**Protein abundance in human A375 melanoma cells [1-322 of 5485]**

A375 is a human melanoma cell line widely used in cancer research. These cells were studied to test how ERAP1, an endoplasmic reticulum aminopeptidase that trims peptides before they are loaded onto MHC class I molecules, affects the cell beyond antigen presentation. Whole cells were lysed in detergent and their proteins measured by label-free data-independent mass spectrometry. Unmodified cells, cells treated for six days with a selective allosteric ERAP1 inhibitor and ERAP1 knockout cells are pooled here into a single overall picture.

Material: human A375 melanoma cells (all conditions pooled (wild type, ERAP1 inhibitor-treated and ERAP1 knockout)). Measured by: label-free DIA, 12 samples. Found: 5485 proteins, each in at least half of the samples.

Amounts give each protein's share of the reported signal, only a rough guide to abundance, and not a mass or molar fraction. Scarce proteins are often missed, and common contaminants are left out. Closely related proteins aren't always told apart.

H2BC26 (Histone H2B type 3-B): 22000 ppm; GAPDH (Glyceraldehyde-3-phosphate dehydrogenase): 21000 ppm; H2BK1 (Histone H2B type 2-K1): 18000 ppm; H2AX (Histone H2AX): 17000 ppm; H2AC14/H2AC11/H2AC12 (Histone H2A type 1-J): 17000 ppm; H4C1 (Histone H4): 16000 ppm; ACTB (Actin, cytoplasmic 1): 13000 ppm; VIM (Vimentin): 12000 ppm; ENO1 (Alpha-enolase): 10000 ppm; H3-7 (Histone H3-7): 10000 ppm; H2BC13 (Histone H2B type 1-L): 8800 ppm; NPM1 (Nucleophosmin): 8300 ppm; PPIA (Peptidyl-prolyl cis-trans isomerase A): 7600 ppm; EEF1A2 (Elongation factor 1-alpha 2): 7600 ppm.
HSP90AA1 (Heat shock protein HSP 90-alpha): 7500 ppm; LDHA (L-lactate dehydrogenase A chain): 7100 ppm; ACTBL2 (Beta-actin-like protein 2): 7000 ppm; H1-2 (Histone H1.2): 6400 ppm; HNRNPA2B1 (Heterogeneous nuclear ribonucleoproteins A2/B1): 6400 ppm; TUBA1C (Tubulin alpha-1C chain): 5800 ppm; PFN1 (Profilin-1): 5400 ppm; EEF1A1 (Elongation factor 1-alpha 1): 5100 ppm; H1-1 (Histone H1.1): 5100 ppm; H1-5 (Histone H1.5): 5000 ppm; CFL1 (Cofilin-1): 4900 ppm; PRDX1 (Peroxiredoxin-1): 4800 ppm; TUBB6 (Tubulin beta-6 chain): 4700 ppm; HSPA8 (Heat shock cognate 71 kDa protein): 4600 ppm.
LMNA (Prelamin-A/C): 4500 ppm; HSPA5 (Endoplasmic reticulum chaperone BiP): 4500 ppm; PKM (Pyruvate kinase PKM): 4400 ppm; ANXA1 (Annexin A1): 4300 ppm; HNRNPA1 (Heterogeneous nuclear ribonucleoprotein A1): 4300 ppm; UBA52 (Ubiquitin-ribosomal protein eL40 fusion protein): 4200 ppm; TUBB4A (Tubulin beta-4A chain): 4100 ppm; HSP90AB1 (Heat shock protein HSP 90-beta): 3700 ppm; TPI1 (Triosephosphate isomerase): 3700 ppm; ALDOA (Fructose-bisphosphate aldolase A): 3600 ppm; NME1 (Nucleoside diphosphate kinase A): 3600 ppm; RPS5 (Small ribosomal subunit protein uS7): 3500 ppm; TUBB3 (Tubulin beta-3 chain): 3300 ppm; PRDX2 (Peroxiredoxin-2): 3200 ppm.
GSTP1 (Glutathione S-transferase P): 3100 ppm; LDHB (L-lactate dehydrogenase B chain): 3100 ppm; RPL18 (Large ribosomal subunit protein eL18): 3000 ppm; TUBB (Tubulin beta chain): 2900 ppm; TUBAL3 (Tubulin alpha chain-like 3): 2800 ppm; YWHAE (14-3-3 protein epsilon): 2800 ppm; HMGB1 (High mobility group protein B1): 2700 ppm; YWHAZ (14-3-3 protein zeta/delta): 2600 ppm; PGK1 (Phosphoglycerate kinase 1): 2600 ppm; MAT2A (S-adenosylmethionine synthase isoform type-2): 2500 ppm; HSP90B1 (Endoplasmin): 2400 ppm; RPL13 (Large ribosomal subunit protein eL13): 2400 ppm; SLC25A5 (ADP/ATP translocase 2): 2300 ppm; TKT (Transketolase): 2300 ppm.
H1-4 (Histone H1.4): 2200 ppm; RPL35 (Large ribosomal subunit protein uL29): 2200 ppm; HMGA1 (High mobility group protein HMG-I/HMG-Y): 2200 ppm; TUBA1A (Tubulin alpha-1A chain): 2100 ppm; HNRNPC (Heterogeneous nuclear ribonucleoproteins C1/C2): 2100 ppm; EEF2 (Elongation factor 2): 2100 ppm; HNRNPA1L2 (Heterogeneous nuclear ribonucleoprotein A1-like 2): 2000 ppm; LGALS1 (Galectin-1): 2000 ppm; EIF5A (Eukaryotic translation initiation factor 5A-1): 2000 ppm; HNRNPK (Heterogeneous nuclear ribonucleoprotein K): 2000 ppm; RPL14 (Large ribosomal subunit protein eL14): 2000 ppm; TXN (Thioredoxin): 1900 ppm; CALR (Calreticulin): 1900 ppm; TUBA4A (Tubulin alpha-4A chain): 1900 ppm.
HSPE1 (10 kDa heat shock protein, mitochondrial): 1900 ppm; EIF4A3 (Eukaryotic initiation factor 4A-III): 1900 ppm; PPIB (Peptidyl-prolyl cis-trans isomerase B): 1800 ppm; RPL7A (Large ribosomal subunit protein eL8): 1800 ppm; RPS4X (Small ribosomal subunit protein eS4, X isoform): 1800 ppm; PCBP1 (Poly(rC)-binding protein 1): 1800 ppm; GSN (Gelsolin): 1800 ppm; RPL29 (Large ribosomal subunit protein eL29): 1800 ppm; RPS3A (Small ribosomal subunit protein eS1): 1800 ppm; RPS8 (Small ribosomal subunit protein eS8): 1800 ppm; YWHAG (14-3-3 protein gamma): 1700 ppm; S100A6 (Protein S100-A6): 1700 ppm; PTMA (Prothymosin alpha): 1700 ppm; PARK7 (Parkinson disease protein 7): 1700 ppm.
PGAM1 (Phosphoglycerate mutase 1): 1700 ppm; RPL15 (Large ribosomal subunit protein eL15): 1700 ppm; RPS2 (Small ribosomal subunit protein uS5): 1700 ppm; H2AC21 (Histone H2A type 2-B): 1700 ppm; RPS3 (Small ribosomal subunit protein uS3): 1700 ppm; VDAC1 (Non-selective voltage-gated ion channel VDAC1): 1700 ppm; RPL4 (Large ribosomal subunit protein uL4): 1600 ppm; ALDOC (Fructose-bisphosphate aldolase C): 1600 ppm; RPL13A (Large ribosomal subunit protein uL13): 1600 ppm; HSPD1 (60 kDa heat shock protein, mitochondrial): 1600 ppm; NCL (Nucleolin): 1600 ppm; HNRNPH1 (Heterogeneous nuclear ribonucleoprotein H): 1600 ppm; RPS6 (Small ribosomal subunit protein eS6): 1600 ppm; HNRNPU (Heterogeneous nuclear ribonucleoprotein U): 1600 ppm.
TUBA4B (Tubulin-like protein alpha-4B): 1500 ppm; RAN (GTP-binding nuclear protein Ran): 1500 ppm; MDH2 (Malate dehydrogenase, mitochondrial): 1500 ppm; RPL11 (Large ribosomal subunit protein uL5): 1500 ppm; RPL23 (Large ribosomal subunit protein uL14): 1500 ppm; SH3BGRL3 (SH3 domain-binding glutamic acid-rich-like protein 3): 1500 ppm; HMGN2 (Non-histone chromosomal protein HMG-17): 1400 ppm; ANXA2 (Annexin A2): 1400 ppm; RPL7 (Large ribosomal subunit protein uL30): 1400 ppm; ATP5F1B (ATP synthase F(1) complex subunit beta, mitochondrial): 1400 ppm; PRDX4 (Peroxiredoxin-4): 1400 ppm; RPL6 (Large ribosomal subunit protein eL6): 1400 ppm; MIF (Macrophage migration inhibitory factor): 1400 ppm; RPS14 (Small ribosomal subunit protein uS11): 1400 ppm.
RPL23A (Large ribosomal subunit protein uL23): 1400 ppm; FUS (RNA-binding protein FUS): 1400 ppm; MAGEA4 (Melanoma-associated antigen 4): 1400 ppm; RPS13 (Small ribosomal subunit protein uS15): 1400 ppm; RPL35A (Large ribosomal subunit protein eL33): 1400 ppm; RPL9 (Large ribosomal subunit protein uL6): 1400 ppm; SET (Protein SET): 1400 ppm; RPS19 (Small ribosomal subunit protein eS19): 1400 ppm; CYCS (Cytochrome c): 1400 ppm; RPL21 (Large ribosomal subunit protein eL21): 1400 ppm; RPLP2 (Large ribosomal subunit protein P2): 1300 ppm; SLC25A3 (Solute carrier family 25 member 3): 1300 ppm; RPL8 (Large ribosomal subunit protein uL2): 1300 ppm; RPS26 (Small ribosomal subunit protein eS26): 1300 ppm.
RPL31 (Large ribosomal subunit protein eL31): 1300 ppm; RPSA (Small ribosomal subunit protein uS2): 1300 ppm; PRDX6 (Peroxiredoxin-6): 1300 ppm; ACTG1 (Actin, cytoplasmic 2): 1300 ppm; EIF4A1 (Eukaryotic initiation factor 4A-I): 1300 ppm; RACK1 (Small ribosomal subunit protein RACK1): 1300 ppm; RPL27A (Large ribosomal subunit protein uL15): 1300 ppm; RPS16 (Small ribosomal subunit protein uS9): 1300 ppm; RPL22 (Large ribosomal subunit protein eL22): 1200 ppm; RPS25 (Small ribosomal subunit protein eS25): 1200 ppm; SERBP1 (SERPINE1 mRNA-binding protein 1): 1200 ppm; ACTN4 (Alpha-actinin-4): 1200 ppm; TAGLN2 (Transgelin-2): 1200 ppm; SNRPD2 (Small nuclear ribonucleoprotein Sm D2): 1200 ppm.
RPL3 (Large ribosomal subunit protein uL3): 1200 ppm; PA2G4 (Proliferation-associated protein 2G4): 1200 ppm; RPL10 (Large ribosomal subunit protein uL16): 1200 ppm; PDIA3 (Protein disulfide-isomerase A3): 1200 ppm; PTGES3 (Prostaglandin E synthase 3): 1200 ppm; ANXA5 (Annexin A5): 1200 ppm; RPS12 (Small ribosomal subunit protein eS12): 1200 ppm; RPL5 (Large ribosomal subunit protein uL18): 1200 ppm; YBX1 (Y-box-binding protein 1): 1200 ppm; EEF1G (Elongation factor 1-gamma): 1200 ppm; RPS9 (Small ribosomal subunit protein uS4): 1100 ppm; HMGB2 (High mobility group protein B2): 1100 ppm; RPS7 (Small ribosomal subunit protein eS7): 1100 ppm; RPL36 (Large ribosomal subunit protein eL36): 1100 ppm.
HSPA9 (Stress-70 protein, mitochondrial): 1100 ppm; RPL24 (Large ribosomal subunit protein eL24): 1100 ppm; ALDH1A3 (Retinaldehyde dehydrogenase 3): 1100 ppm; GPI (Glucose-6-phosphate isomerase): 1100 ppm; RPL28 (Large ribosomal subunit protein eL28): 1100 ppm; ATP5F1A (ATP synthase F(1) complex subunit alpha, mitochondrial): 1100 ppm; RPL27 (Large ribosomal subunit protein eL27): 1100 ppm; RPL32 (Large ribosomal subunit protein eL32): 1100 ppm; RPL12 (Large ribosomal subunit protein uL11): 1100 ppm; RPL30 (Large ribosomal subunit protein eL30): 1100 ppm; HNRNPDL (Heterogeneous nuclear ribonucleoprotein D-like): 1100 ppm; RPS18 (Small ribosomal subunit protein uS13): 1100 ppm; INTS3 (Integrator complex subunit 3): 1100 ppm; TPT1 (Translationally-controlled tumor protein): 1100 ppm.
PRKCSH (Glucosidase 2 subunit beta): 1100 ppm; RPS20 (Small ribosomal subunit protein uS10): 1100 ppm; RPL26 (Large ribosomal subunit protein uL24): 1100 ppm; RPS27A (Ubiquitin-ribosomal protein eS31 fusion protein): 1100 ppm; PYGB (Glycogen phosphorylase, brain form): 1100 ppm; RPS10 (Small ribosomal subunit protein eS10): 1000 ppm; RPS15A (Small ribosomal subunit protein uS8): 1000 ppm; RPS29 (Small ribosomal subunit protein uS14): 1000 ppm; TRIM28 (Transcription intermediary factor 1-beta): 1000 ppm; RPLP0 (Large ribosomal subunit protein uL10): 1000 ppm; HNRNPD (Heterogeneous nuclear ribonucleoprotein D0): 1000 ppm; PDIA6 (Protein disulfide-isomerase A6): 1000 ppm; RPL19 (Large ribosomal subunit protein eL19): 1000 ppm; HNRNPL (Heterogeneous nuclear ribonucleoprotein L): 990 ppm.
RPL10A (Large ribosomal subunit protein uL1): 990 ppm; YWHAH (14-3-3 protein eta): 990 ppm; FKBP1A (Peptidyl-prolyl cis-trans isomerase FKBP1A): 970 ppm; TUFM (Elongation factor Tu, mitochondrial): 970 ppm; CLTC (Clathrin heavy chain 1): 970 ppm; EEF1D (Elongation factor 1-delta): 970 ppm; PCBP2 (Poly(rC)-binding protein 2): 970 ppm; RPS11 (Small ribosomal subunit protein uS17): 960 ppm; RPS17 (Small ribosomal subunit protein eS17): 960 ppm; ARHGDIA (Rho GDP-dissociation inhibitor 1): 960 ppm; RPL34 (Large ribosomal subunit protein eL34): 950 ppm; P4HB (Protein disulfide-isomerase): 940 ppm; PTBP1 (Polypyrimidine tract-binding protein 1): 940 ppm; KARS1 (Lysine--tRNA ligase): 930 ppm.
EIF4H (Eukaryotic translation initiation factor 4H): 930 ppm; CACYBP (Calcyclin-binding protein): 920 ppm; RPS23 (Small ribosomal subunit protein uS12): 920 ppm; SRSF3 (Serine/arginine-rich splicing factor 3): 920 ppm; RPL18A (Large ribosomal subunit protein eL20): 910 ppm; CANX (Calnexin): 910 ppm; GANAB (Neutral alpha-glucosidase AB): 910 ppm; YWHAB (14-3-3 protein beta/alpha): 900 ppm; HNRNPM (Heterogeneous nuclear ribonucleoprotein M): 890 ppm; RAB15 (Ras-related protein Rab-15): 880 ppm; YWHAQ (14-3-3 protein theta): 880 ppm; RPS27 (Small ribosomal subunit protein eS27): 880 ppm; MTAP (S-methyl-5'-thioadenosine phosphorylase): 880 ppm; PHB2 (Prohibitin-2): 870 ppm.
ILF3 (Interleukin enhancer-binding factor 3): 870 ppm; UBA1 (Ubiquitin-like modifier-activating enzyme 1): 860 ppm; RBMX (RNA-binding motif protein, X chromosome): 860 ppm; NONO (Non-POU domain-containing octamer-binding protein): 850 ppm; TPM4 (Tropomyosin alpha-4 chain): 850 ppm; RPS21 (Small ribosomal subunit protein eS21): 840 ppm; H2AZ1/H2AZ2 (Histone H2A.Z): 830 ppm; DDX27 (Probable ATP-dependent RNA helicase DDX27): 830 ppm; RPL17 (Large ribosomal subunit protein uL22): 820 ppm; H1-3 (Histone H1.3): 810 ppm; PTMS (Parathymosin): 810 ppm; HNRNPF (Heterogeneous nuclear ribonucleoprotein F): 810 ppm; TBRG4 (FAST kinase domain-containing protein 4): 800 ppm; PRDX3 (Thioredoxin-dependent peroxide reductase, mitochondrial): 800 ppm.
MDH1 (Malate dehydrogenase, cytoplasmic): 790 ppm; RPL38 (Large ribosomal subunit protein eL38): 790 ppm; NME2 (Nucleoside diphosphate kinase B): 790 ppm; SNRPB (Small nuclear ribonucleoprotein-associated proteins B and B'): 770 ppm; HDGF (Hepatoma-derived growth factor): 770 ppm; RTN4 (Reticulon-4): 770 ppm; PHB1 (Prohibitin 1): 760 ppm; RPS28 (Small ribosomal subunit protein eS28): 750 ppm; NACA (Nascent polypeptide-associated complex subunit alpha, muscle-specific form): 740 ppm; STIP1 (Stress-induced-phosphoprotein 1): 740 ppm; SNU13 (NHP2-like protein 1): 740 ppm; SUMO2 (Small ubiquitin-related modifier 2): 720 ppm; ANP32B (Acidic leucine-rich nuclear phosphoprotein 32 family member B): 720 ppm; NAP1L4 (Nucleosome assembly protein 1-like 4): 720 ppm.
HSPA4 (Heat shock 70 kDa protein 4): 710 ppm; CCT3 (T-complex protein 1 subunit gamma): 710 ppm; HNRNPR (Heterogeneous nuclear ribonucleoprotein R): 700 ppm; MSN (Moesin): 700 ppm; LAMP1 (Lysosome-associated membrane glycoprotein 1): 700 ppm; IMPDH2 (Inosine-5'-monophosphate dehydrogenase 2): 700 ppm; NAP1L1 (Nucleosome assembly protein 1-like 1): 690 ppm; PSMD5 (26S proteasome non-ATPase regulatory subunit 5): 690 ppm; HMGB3 (High mobility group protein B3): 690 ppm; HNRNPA3 (Heterogeneous nuclear ribonucleoprotein A3): 690 ppm; CLIC1 (Chloride intracellular channel protein 1): 690 ppm; RHOA (Transforming protein RhoA): 680 ppm; SFPQ (Splicing factor, proline- and glutamine-rich): 680 ppm; CBX3 (Chromobox protein homolog 3): 680 ppm.
SLC25A11 (Mitochondrial 2-oxoglutarate/malate carrier protein): 680 ppm; VDAC2 (Non-selective voltage-gated ion channel VDAC2): 670 ppm; RPL37A (Large ribosomal subunit protein eL43): 670 ppm; RPS24 (Small ribosomal subunit protein eS24): 660 ppm; S100A13 (Protein S100-A13): 660 ppm; CCT2 (T-complex protein 1 subunit beta): 650 ppm; COX6C (Cytochrome c oxidase subunit 6C): 650 ppm; VCP (Transitional endoplasmic reticulum ATPase): 640 ppm; CAP1 (Adenylyl cyclase-associated protein 1): 640 ppm; RPL36A (Large ribosomal subunit protein eL42): 640 ppm; HLA-DRA (HLA class II histocompatibility antigen, DR alpha chain): 640 ppm; DSTN (Destrin): 640 ppm; EEF1B2 (Elongation factor 1-beta): 640 ppm; S100A4 (Protein S100-A4): 640 ppm.
SNRPE (Small nuclear ribonucleoprotein E): 630 ppm; EIF6 (Eukaryotic translation initiation factor 6): 630 ppm; SRSF7 (Serine/arginine-rich splicing factor 7): 630 ppm; SRSF2 (Serine/arginine-rich splicing factor 2): 630 ppm; KHDRBS1 (KH domain-containing, RNA-binding, signal transduction-associated protein 1): 630 ppm; DDX5 (Probable ATP-dependent RNA helicase DDX5): 630 ppm; ARF5 (ADP-ribosylation factor 5): 630 ppm; HARS1 (Histidine--tRNA ligase, cytoplasmic): 620 ppm; ANP32A (Acidic leucine-rich nuclear phosphoprotein 32 family member A): 620 ppm; ILF2 (Interleukin enhancer-binding factor 2): 620 ppm; ATAD3A (ATPase family AAA domain-containing protein 3A): 610 ppm; HNRNPAB (Heterogeneous nuclear ribonucleoprotein A/B): 610 ppm; FAU (Ubiquitin-like FUBI-ribosomal protein eS30 fusion protein): 610 ppm; NOLC1 (Nucleolar and coiled-body phosphoprotein 1): 610 ppm.
DDX39A (ATP-dependent RNA helicase DDX39A): 600 ppm; CCT7 (T-complex protein 1 subunit eta): 600 ppm; SNRPA (U1 small nuclear ribonucleoprotein A): 600 ppm; H2AC4/H2AC25 (Histone H2A type 1-B/E): 600 ppm; C1QBP (Complement component 1 Q subcomponent-binding protein, mitochondrial): 600 ppm; PAICS (Bifunctional phosphoribosylaminoimidazole carboxylase/phosphoribosylaminoimidazole succinocarboxamide synthetase): 590 ppm; SYT7 (Synaptotagmin-7): 590 ppm; S100A11 (Protein S100-A11): 580 ppm; CCT8 (T-complex protein 1 subunit theta): 580 ppm; XRCC6 (X-ray repair cross-complementing protein 6): 570 ppm; DHX15 (ATP-dependent RNA helicase DHX15): 570 ppm; SOD1 (Superoxide dismutase [Cu-Zn]): 570 ppm; MYL6B (Myosin light chain 6B): 570 ppm; G3BP1 (Ras GTPase-activating protein-binding protein 1): 570 ppm.
CCT4 (T-complex protein 1 subunit delta): 560 ppm; LMNB1 (Lamin-B1): 560 ppm; PHGDH (D-3-phosphoglycerate dehydrogenase): 560 ppm; FSCN1 (Fascin): 560 ppm; GOT2 (Aspartate aminotransferase, mitochondrial): 560 ppm; ACTN1 (Alpha-actinin-1): 560 ppm; DHX9 (ATP-dependent RNA helicase A): 550 ppm; TARS1 (Threonine--tRNA ligase 1, cytoplasmic): 550 ppm; RAB14 (Ras-related protein Rab-14): 550 ppm; PLOD2 (Procollagen-lysine,2-oxoglutarate 5-dioxygenase 2): 550 ppm; PABPC4 (Polyadenylate-binding protein 4): 550 ppm; SNRPF (Small nuclear ribonucleoprotein F): 550 ppm; PSMA1 (Proteasome subunit alpha type-1): 540 ppm; CS (Citrate synthase, mitochondrial): 540 ppm.
BTF3 (Transcription factor BTF3): 540 ppm; SYNCRIP (Heterogeneous nuclear ribonucleoprotein Q): 540 ppm; RARS1 (Arginine--tRNA ligase, cytoplasmic): 530 ppm; CSE1L (Exportin-2): 530 ppm; DDX6 (Probable ATP-dependent RNA helicase DDX6): 530 ppm; H1-0 (Histone H1.0): 530 ppm; TXNDC17 (Thioredoxin domain-containing protein 17): 530 ppm; RANBP1 (Ran-specific GTPase-activating protein): 530 ppm; UBE2D3 (Ubiquitin-conjugating enzyme E2 D3): 530 ppm; AHNAK (Neuroblast differentiation-associated protein AHNAK): 530 ppm; SSBP1 (Single-stranded DNA-binding protein, mitochondrial): 530 ppm; NUDC (Nuclear migration protein nudC): 520 ppm; UBE2N (Ubiquitin-conjugating enzyme E2 N): 520 ppm; SEC61B (Protein transport protein Sec61 subunit beta): 520 ppm.

The most abundant proteins are the usual whole-cell components: core and linker histones, glycolytic enzymes such as GAPDH, enolase, lactate dehydrogenase, aldolase and pyruvate kinase, cytoskeletal actin and tubulins, and chaperones such as HSP90, HSC70 and BiP. Vimentin ranks among the top proteins, in keeping with the mesenchymal-like character of melanoma cells. Because the conditions are pooled, this ranking describes A375 cells in general and not any one treatment. The 12 replicates are four independent cultures per condition, each measured three times, so they are repeats from fewer independent samples than the count suggests.